# Polar metabolites in blood plasma of chow-fed male C57BL/6J mice

Plasma was collected after a two-hour fast from male C57BL/6J mice kept on standard chow for six weeks. Samples were deproteinized and profiled by targeted HILIC LC-MS in positive mode for amino acids, acylcarnitines, nucleosides and related small molecules.

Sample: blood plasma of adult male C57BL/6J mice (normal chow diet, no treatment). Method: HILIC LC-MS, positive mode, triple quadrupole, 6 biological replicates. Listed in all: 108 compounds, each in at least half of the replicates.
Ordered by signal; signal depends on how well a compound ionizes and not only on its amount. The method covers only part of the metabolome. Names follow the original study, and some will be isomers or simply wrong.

1. Betaine
2. CAR 2:0
3. Carnitine
4. Creatine
5. Glycerophosphocholine
6. Proline
7. CAR 4:0
8. Leucine
9. Nicotinamide
10. Isoleucine
11. Phenylalanine
12. CAR 3:0
13. Histidine
14. Cytosine
15. Kynurenic acid
16. CAR 3:0;DC or CAR 4:0;OH
17. Lysine
18. ADMA
19. Dimethylglycine
20. Choline
21. 1-Methylhistamine
22. Taurine
23. Creatinine
24. Tyrosine
25. Pipecolic acid
26. 2'-Deoxycytidine
27. Mevalonic acid
28. Tryptophan
29. Valine
30. CAR 6:0
31. CAR DC 3:0;Me
32. Sarcosine
33. Methionine
34. NMMA
35. SDMA
36. CAR 14:0
37. Thymine
38. Citrulline
39. CAR 5:0
40. CAR 14:1
41. Ornithine
42. Hydroxyproline
43. Gamma-butyrobetaine
44. Thiamine
45. Spermidine
46. CAR 16:0
47. N-Carbamoyl-beta-alanine
48. CAR 12:0
49. Adenosine
50. CAR 14:2
51. CAR 18:1
52. Alanine
53. CAR 10:0
54. Methionine sulfoxide
55. CAR 12:1
56. Hypoxanthine — found in 4 of 6
57. Adenine
58. Picolinic acid
59. Indole-3-acetic acid
60. 5-Hydroxytryptophan
61. Putrescine
62. CAR 5:0;DC
63. Serotonin
64. beta-Alanine
65. Tyramine
66. CAR 18:0
67. CAR 5:1
68. CAR 18:1;OH
69. 5-Methoxytryptophol
70. CAR 16:0;OH
71. CAR 18:2
72. 5-Hydroxyindoleacetic acid
73. Glutamic acid
74. 5-Hydroxytryptophol
75. CAR 20:0
76. DOPA
77. Serine
78. cAMP
79. CAR 10:2
80. Guanidinoacetic acid
81. Glycine
82. CAR 9:0
83. Asparagine
84. CAR 8:0
85. Thyroxine
86. CAR 7:0
87. Carnosine
88. Phosphoethanolamine
89. Phosphocholine
90. 5'-Methylthioadenosine
91. Xanthosine
92. Kynurenine
93. CAR 20:4
94. Guanine
95. GABA
96. S-Adenosylhomocysteine
97. Epinephrine
98. Tryptamine
99. Anthranilic acid
100. Dopamine
101. CAR 22:6
102. Homocysteine
103. Aspartic acid
104. N-Acetylserotonin
105. Triiodothyronine
106. Spermine
107. Thymidine
108. N-Methyltryptamine

Betaine, acetylcarnitine, free carnitine and creatine give the largest peaks, alongside branched-chain and aromatic amino acids. Kynurenic acid is far more prominent than in brain tissue, consistent with its peripheral production and poor entry into the brain.